# CHLRE_16g691450v5 – Uncharacterized protein in Chlamydomonas reinhardtii

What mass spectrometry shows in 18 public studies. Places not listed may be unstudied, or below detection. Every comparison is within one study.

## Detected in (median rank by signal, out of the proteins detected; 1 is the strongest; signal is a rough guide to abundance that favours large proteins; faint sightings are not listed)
- cultured cells: #1100 of 2700 (16 studies, middle half 870 to 1200)

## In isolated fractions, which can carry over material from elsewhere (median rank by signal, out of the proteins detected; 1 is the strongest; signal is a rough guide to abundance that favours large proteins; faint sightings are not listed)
- cultured cells, extracellular vesicles: #320 of 1400 (1 study)
- cultured cells, thylakoids: #600 of 2200 (1 study)

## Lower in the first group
- very low CO2 (24 h) vs high CO2, in CP12 deletion mutant — Chlamydomonas reinhardtii CC-4349 cells grown photoautotrophically — 1.6x (n=6)